**Protein content of human embryoid bodies derived from HS980 embryonic stem cells (rows 1–202 of 8912)**

Embryoid bodies were made from HS980 embryonic stem cells by three days of aggregation in suspension followed by six days attached on gelatin in serum-containing medium. This undirected differentiation produces a mixture of early lineages.

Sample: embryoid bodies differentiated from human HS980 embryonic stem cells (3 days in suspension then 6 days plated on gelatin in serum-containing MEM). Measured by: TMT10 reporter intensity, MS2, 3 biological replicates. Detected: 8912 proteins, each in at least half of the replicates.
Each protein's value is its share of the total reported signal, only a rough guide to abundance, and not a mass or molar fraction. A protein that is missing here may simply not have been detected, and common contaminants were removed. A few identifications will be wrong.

Neuroblast differentiation-associated protein AHNAK (AHNAK): 1.2%; Keratin, type II cytoskeletal 8 (KRT8): 0.55%; Actin, cytoplasmic 1 (ACTB): 0.46%; Filamin-A (FLNA): 0.43%; Myosin-9 (MYH9): 0.41%; Desmoplakin (DSP): 0.4%; Filamin-B (FLNB): 0.35%; Plectin (PLEC): 0.32%; Keratin, type I cytoskeletal 18 (KRT18): 0.31%; Keratin, type I cytoskeletal 19 (KRT19): 0.3%; DNA-dependent protein kinase catalytic subunit (PRKDC): 0.27%; Glyceraldehyde-3-phosphate dehydrogenase (GAPDH): 0.27%; Spectrin alpha chain, non-erythrocytic 1 (SPTAN1): 0.26%; L-lactate dehydrogenase B chain (LDHB): 0.25%; Cytoplasmic dynein 1 heavy chain 1 (DYNC1H1): 0.23%; Filamin-C (FLNC): 0.21%; Elongation factor 2 (EEF2): 0.21%.
Heat shock protein HSP 90-beta (HSP90AB1): 0.2%; Spectrin beta chain, non-erythrocytic 1 (SPTBN1): 0.19%; Myosin-10 (MYH10): 0.19%; Fibronectin (FN1): 0.19%; Vinculin (VCL): 0.18%; 14-3-3 protein epsilon (YWHAE): 0.18%; Ribosome-binding protein 1 (RRBP1): 0.18%; Tubulin alpha-1A chain (TUBA1A/TUBA3D/TUBA3C): 0.18%; Heterogeneous nuclear ribonucleoprotein M (HNRNPM): 0.18%; Fatty acid synthase (FASN): 0.17%; Histone H2B type 1-D (H2BC5/H2BC9/H2BC18): 0.17%; Phosphoglycerate kinase 1 (PGK1): 0.17%; Tubulin beta-4B chain (TUBB4B): 0.16%; Ezrin (EZR): 0.16%; Talin-1 (TLN1): 0.16%; Alpha-actinin-4 (ACTN4): 0.16%; Elongation factor 1-alpha 1 (EEF1A1/EEF1A1P5): 0.16%.
Pyruvate kinase PKM (PKM): 0.16%; Nucleolin (NCL): 0.16%; Alpha-enolase (ENO1): 0.16%; Vimentin (VIM): 0.15%; Histone H4 (H4C1): 0.15%; E3 ubiquitin-protein ligase HUWE1 (HUWE1): 0.15%; Microtubule actin crosslinking factor 1 (MACF1): 0.15%; E3 SUMO-protein ligase RanBP2 (RANBP2): 0.15%; Heat shock cognate 71 kDa protein (HSPA8): 0.14%; Ras GTPase-activating-like protein IQGAP1 (IQGAP1): 0.14%; Endoplasmin (HSP90B1): 0.14%; Catenin alpha-1 (CTNNA1): 0.13%; Heterogeneous nuclear ribonucleoprotein U (HNRNPU): 0.13%; Nucleoprotein TPR (TPR): 0.13%; Moesin (MSN): 0.13%; Clathrin heavy chain 1 (CLTC): 0.13%; U5 small nuclear ribonucleoprotein 200 kDa helicase (SNRNP200): 0.12%.
Nuclear mitotic apparatus protein 1 (NUMA1): 0.12%; Transketolase (TKT): 0.12%; Sodium/potassium-transporting ATPase subunit alpha-1 (ATP1A1): 0.12%; Splicing factor, proline- and glutamine-rich (SFPQ): 0.12%; Tropomyosin 1 (TPM1): 0.12%; Large ribosomal subunit protein uL2 (RPL8): 0.12%; Annexin A2 (ANXA2/ANXA2P2): 0.12%; Nuclear autoantigenic sperm protein (NASP): 0.12%; Polyadenylate-binding protein 1 (PABPC1): 0.11%; Poly [ADP-ribose] polymerase 1 (PARP1): 0.11%; Peroxiredoxin-1 (PRDX1): 0.11%; Heat shock protein HSP 90-alpha (HSP90AA1): 0.11%; Treacle protein (TCOF1): 0.11%; Myoferlin (MYOF): 0.11%; Lamin-B1 (LMNB1): 0.11%; Plastin-3 (PLS3): 0.11%; Endoplasmic reticulum chaperone BiP (HSPA5): 0.11%.
Serpin B9 (SERPINB9): 0.11%; Heterogeneous nuclear ribonucleoproteins A2/B1 (HNRNPA2B1): 0.11%; Transitional endoplasmic reticulum ATPase (VCP): 0.11%; Caldesmon (CALD1): 0.11%; Microtubule-associated protein (MAP4): 0.11%; Na(+)/H(+) exchange regulatory cofactor NHE-RF1 (NHERF1): 0.11%; A-kinase anchor protein 12 (AKAP12): 0.11%; Stress-induced-phosphoprotein 1 (STIP1): 0.1%; Stalled ribosome sensor GCN1 (GCN1): 0.1%; 60 kDa heat shock protein, mitochondrial (HSPD1): 0.1%; Interleukin enhancer-binding factor 3 (ILF3): 0.1%; Eukaryotic initiation factor 4A-I (EIF4A1): 0.1%; Insulin-like growth factor 2 mRNA-binding protein 1 (IGF2BP1): 0.1%; Prelamin-A/C (LMNA): 0.1%; Peptidyl-prolyl cis-trans isomerase A (PPIA): 0.1%; Utrophin (UTRN): 0.1%; X-ray repair cross-complementing protein 6 (XRCC6): 0.1%.
Heat shock 70 kDa protein 4 (HSPA4): 0.099%; Leucine-rich PPR motif-containing protein, mitochondrial (LRPPRC): 0.099%; Phosphoglycerate mutase 1 (PGAM1): 0.099%; Bifunctional glutamate/proline--tRNA ligase (EPRS1): 0.099%; Nucleophosmin (NPM1): 0.099%; Low-density lipoprotein receptor-related protein 2 (LRP2): 0.099%; Catenin beta-1 (CTNNB1): 0.097%; Heterogeneous nuclear ribonucleoprotein A3 (HNRNPA3): 0.096%; Transcription intermediary factor 1-beta (TRIM28): 0.096%; Non-POU domain-containing octamer-binding protein (NONO): 0.095%; T-complex protein 1 subunit theta (CCT8): 0.095%; DNA topoisomerase 2-beta (TOP2B): 0.095%; Protein disulfide-isomerase A3 (PDIA3): 0.095%; Stress-70 protein, mitochondrial (HSPA9): 0.095%; Pre-mRNA-processing-splicing factor 8 (PRPF8): 0.095%; Microtubule-associated protein 1B (MAP1B): 0.094%; Protein disulfide-isomerase A4 (PDIA4): 0.094%.
Ubiquitin-like modifier-activating enzyme 1 (UBA1): 0.093%; Kinectin (KTN1): 0.092%; ATP-dependent RNA helicase A (DHX9): 0.092%; WD repeat-containing protein 1 (WDR1): 0.092%; Cingulin (CGN): 0.092%; E3 ubiquitin-protein ligase UBR4 (UBR4): 0.092%; Golgin subfamily B member 1 (GOLGB1): 0.091%; Annexin A3 (ANXA3): 0.09%; Eukaryotic translation initiation factor 3 subunit A (EIF3A): 0.09%; X-ray repair cross-complementing protein 5 (XRCC5): 0.09%; Vigilin (HDLBP): 0.089%; Annexin A1 (ANXA1): 0.089%; Ubiquitin-ribosomal protein eS31 fusion protein (RPS27A): 0.089%; Cofilin-1 (CFL1): 0.088%; LIM domain and actin-binding protein 1 (LIMA1): 0.088%; Structural maintenance of chromosomes protein 1A (SMC1A): 0.088%; NACHT, LRR and PYD domains-containing protein 2 (NLRP2): 0.088%.
Exportin-2 (CSE1L): 0.088%; Prolow-density lipoprotein receptor-related protein 1 (LRP1): 0.088%; Splicing factor 3B subunit 1 (SF3B1): 0.087%; Annexin A6 (ANXA6): 0.087%; Far upstream element-binding protein 2 (KHSRP): 0.086%; Alanine--tRNA ligase, cytoplasmic (AARS1): 0.086%; Keratin, type II cytoskeletal 7 (KRT7): 0.086%; Plakophilin-2 (PKP2): 0.086%; Heterogeneous nuclear ribonucleoprotein L (HNRNPL): 0.085%; DNA repair protein RAD50 (RAD50): 0.085%; Protein disulfide-isomerase (P4HB): 0.085%; Staphylococcal nuclease domain-containing protein 1 (SND1): 0.085%; Heterogeneous nuclear ribonucleoprotein K (HNRNPK): 0.084%; Midasin (MDN1): 0.084%; Histone H1.5 (H1-5): 0.083%; T-complex protein 1 subunit epsilon (CCT5): 0.083%; Ras GTPase-activating-like protein IQGAP2 (IQGAP2): 0.083%.
Fructose-bisphosphate aldolase A (ALDOA): 0.082%; Matrin-3 (MATR3): 0.082%; Coatomer subunit alpha (COPA): 0.082%; Junction plakoglobin (JUP): 0.082%; Probable ATP-dependent RNA helicase DDX5 (DDX5): 0.081%; Nesprin-2 (SYNE2): 0.081%; Heterogeneous nuclear ribonucleoprotein R (HNRNPR): 0.081%; Dolichyl-diphosphooligosaccharide--protein glycosyltransferase subunit 1 (RPN1): 0.08%; Sickle tail protein homolog (KIAA1217): 0.08%; Basement membrane-specific heparan sulfate proteoglycan core protein (HSPG2): 0.08%; Plastin-2 (LCP1): 0.079%; Early endosome antigen 1 (EEA1): 0.079%; 14-3-3 protein zeta/delta (YWHAZ): 0.079%; Glutathione S-transferase P (GSTP1): 0.078%; LINE-1 type transposase domain-containing protein 1 (L1TD1): 0.078%; Eukaryotic translation initiation factor 4 gamma 1 (EIF4G1): 0.078%; Heterogeneous nuclear ribonucleoprotein A1 (HNRNPA1/HNRNPA1L2/HNRNPA1L3): 0.078%.
Talin-2 (TLN2): 0.078%; Cullin-associated NEDD8-dissociated protein 1 (CAND1): 0.078%; Large ribosomal subunit protein uL3 (RPL3): 0.078%; Lupus La protein (SSB): 0.077%; Dystonin (DST): 0.077%; DNA topoisomerase 1 (TOP1): 0.076%; Zona occludens protein 1 (TJP1): 0.076%; Proliferation marker protein Ki-67 (MKI67): 0.076%; Programmed cell death 6-interacting protein (PDCD6IP): 0.076%; Chromodomain-helicase-DNA-binding protein 4 (CHD4): 0.076%; Double-stranded RNA-specific adenosine deaminase (ADAR): 0.075%; C-1-tetrahydrofolate synthase, cytoplasmic (MTHFD1): 0.075%; Tight junction protein 2 (TJP2): 0.075%; Bifunctional purine biosynthesis protein ATIC (ATIC): 0.075%; Polypyrimidine tract-binding protein 1 (PTBP1): 0.074%; 17S U2 SnRNP complex component HTATSF1 (HTATSF1): 0.074%; CAP-Gly domain-containing linker protein 1 (CLIP1): 0.074%.
Alpha-aminoadipic semialdehyde dehydrogenase (ALDH7A1): 0.073%; Triosephosphate isomerase (TPI1): 0.073%; Spermine synthase (SMS): 0.073%; Alpha-actinin-1 (ACTN1): 0.073%; Cytoskeleton-associated protein 5 (CKAP5): 0.073%; Peptidyl-prolyl cis-trans isomerase FKBP4 (FKBP4): 0.072%; Insulin-like growth factor 2 mRNA-binding protein 3 (IGF2BP3): 0.072%; Adenylyl cyclase-associated protein 1 (CAP1): 0.072%; DNA damage-binding protein 1 (DDB1): 0.072%; ATP synthase F(1) complex subunit alpha, mitochondrial (ATP5F1A): 0.072%; Large ribosomal subunit protein uL4 (RPL4): 0.071%; High mobility group protein B1 (HMGB1/HMGB1P1): 0.071%; Splicing factor 3B subunit 3 (SF3B3): 0.071%; ADP/ATP translocase 2 (SLC25A5): 0.071%; Actin, aortic smooth muscle (ACTA2): 0.071%; Leucine--tRNA ligase, cytoplasmic (LARS1): 0.071%; Rab GDP dissociation inhibitor beta (GDI2): 0.071%.
Unconventional myosin-VI (MYO6): 0.07%; Cation-independent mannose-6-phosphate receptor (IGF2R): 0.07%; Kinesin-1 heavy chain (KIF5B): 0.07%; FRAS1-related extracellular matrix protein 2 (FREM2): 0.07%; ATP-citrate synthase (ACLY): 0.07%; Hexokinase-1 (HK1): 0.069%; T-complex protein 1 subunit beta (CCT2): 0.069%; Plasma membrane calcium-transporting ATPase 4 (ATP2B4): 0.069%; Calreticulin (CALR): 0.069%; Structural maintenance of chromosomes protein 3 (SMC3): 0.069%; D-3-phosphoglycerate dehydrogenase (PHGDH): 0.069%; DNA replication licensing factor MCM7 (MCM7): 0.068%; T-complex protein 1 subunit eta (CCT7): 0.068%; Splicing factor 3B subunit 2 (SF3B2): 0.068%; Septin-9 (SEPTIN9): 0.068%.

Keratins 8, 18 and 19, desmoplakin, ezrin and alpha-catenin rank near the top, indicating a substantial epithelial component, while fibronectin and vimentin point to mesenchymal cells in the mix.